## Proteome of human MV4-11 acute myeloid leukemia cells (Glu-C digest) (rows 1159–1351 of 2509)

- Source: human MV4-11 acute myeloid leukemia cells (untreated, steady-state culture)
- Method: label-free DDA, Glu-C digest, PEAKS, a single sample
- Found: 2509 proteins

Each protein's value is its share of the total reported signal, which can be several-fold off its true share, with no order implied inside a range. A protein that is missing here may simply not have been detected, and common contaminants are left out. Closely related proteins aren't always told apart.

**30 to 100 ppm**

- ACBD3
- ACOX1
- ADA
- ADAM17
- ADD2
- AKR1B1
- ANAPC5
- APMAP
- APOO
- ARF3
- ARHGEF1
- ARID1A
- ASH2L
- ASNS
- ATAD2
- ATG3
- ATP6V1D
- BAG1
- BAG2
- BRD4
- BYSL
- CAAP1
- CAPZA1
- CARD9
- CARHSP1
- CARS2
- CCDC6
- CCS
- CD46
- CDK5
- CEBPA
- CHCHD5
- CHMP1A
- CHMP4A
- CLPX
- CNOT1
- CNPY4
- CSNK2B
- CUL3
- CUSTOS
- DDX39A
- DIS3
- DNAJC13
- DNAJC2
- DNAJC9
- DOK2
- DPP9
- DR1
- DYNC1LI1
- EEF1E1
- EIF4A2
- EIF4B
- EPS15
- ERBIN
- ERI1
- ESD
- EXOSC8
- FAHD1
- FAM76B
- FCGR1A
- FGD3
- GET3
- GOLPH3
- GPS1
- GRK2
- GRSF1
- HCK
- HDHD5
- HDLBP
- HEXB
- HGS
- HIF1AN
- HLA-DPB1
- HPDL
- HSP90AB4P
- IKBKG
- INTS12
- IRAK4
- IRF2BP1
- ISG15
- IST1
- KPNA3
- KPNA4
- LAIR1
- LIG1
- LPCAT2
- LRCH4
- LRRC8C
- M6PR
- MICAL1
- MICAL3
- MOSPD2
- MRPL15
- MRPL27
- MRPL28
- MRPL42
- MRPL46
- MRPL49
- MRPS31
- MRPS35
- MRRF
- MTREX
- MX1
- NADK2
- NBN
- NCAPG
- NCOR2
- NDUFA2
- NIPBL
- NOC3L
- NUP107
- NUP133
- NUP205
- OGA
- OGFOD1
- P3H1
- PCCA
- PDE12
- PDXK
- PEX5
- PGAM5
- PITPNA
- PLD4
- PLRG1
- PLXNB2
- POLR2C
- POLR2D
- PPP1R7
- PPP6C
- PRKAR2A
- PRKCD
- PRP4K
- PRPSAP1
- PSMB2
- PSMB7
- PSMD5
- PSME3
- RAB18
- RBM22
- RBM42
- RCN1
- RECQL
- RELA
- RETREG3
- RFC1
- RIF1
- RPA3
- RPL22
- RTF2
- SATB2
- SBDS
- SBNO1
- SCAMP2
- SCARB1
- SEC16A
- SEC22B
- SEC24C
- SELENOH
- SELPLG
- SEPTIN7
- SETD1A
- SH3GL1
- SLC25A3
- SLC7A5
- SMARCE1
- SP1
- SPI1
- SRGN
- SSBP1
- TACC3
- THOC2
- TMA16
- TMED4
- TRMT1
- TRMT112
- TUBG1
- TWF2
- UACA
- UBA5
- UBE2K
- UBXN7
- UQCC2
- USP7
- UTP23
- VPS25
- VPS4A
- WAPL
- WDR77
- YAF2
- YKT6
- ZC3H18
- ZC3HAV1
- ZNF185